## MTAP (S-methyl-5'-thioadenosine phosphorylase) in Equus caballus

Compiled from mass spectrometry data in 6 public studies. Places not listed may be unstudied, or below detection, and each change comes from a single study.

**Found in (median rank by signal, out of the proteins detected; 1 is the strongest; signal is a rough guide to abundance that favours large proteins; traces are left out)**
yolk sac fluid | rank 260 of 660 (1 study)
endometrium | rank 560 of 2000 (1 study)
superficial digital flexor tendon | rank 980 of 4600 (1 study)
myofibroblasts | rank 910 of 3200 (1 study)
common digital extensor tendon | rank 1000 of 3800 (1 study)
articular cartilage | rank 920 of 3000 (1 study)
deep digital flexor tendon | rank 1100 of 3900 (1 study)
right atrium | rank 1900 of 3000 (1 study)
left atrium | rank 2000 of 3100 (1 study)